# Vibrio cholerae Small ribosomal subunit protein uS2 (rpsB) [Q9KPV2]

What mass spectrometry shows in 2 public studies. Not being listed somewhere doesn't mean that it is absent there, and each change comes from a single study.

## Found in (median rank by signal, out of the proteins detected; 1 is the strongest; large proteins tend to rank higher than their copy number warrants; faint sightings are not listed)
* cultured cells	#71 of 2200 (1 study)

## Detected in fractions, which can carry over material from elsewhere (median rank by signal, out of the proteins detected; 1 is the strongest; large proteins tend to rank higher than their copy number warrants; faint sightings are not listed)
* cultured cells, membranes	#95 of 1700 (1 study)

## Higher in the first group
* Vibrio cholerae cells | luxO and hapR double knockout vs luxO knockout | 1.6× (n=4)

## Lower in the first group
* Vibrio cholerae cells | rpoN knockout vs wild type | 1.4× (n=4)
* Vibrio cholerae cells | luxO knockout vs wild type | 1.5× (n=4)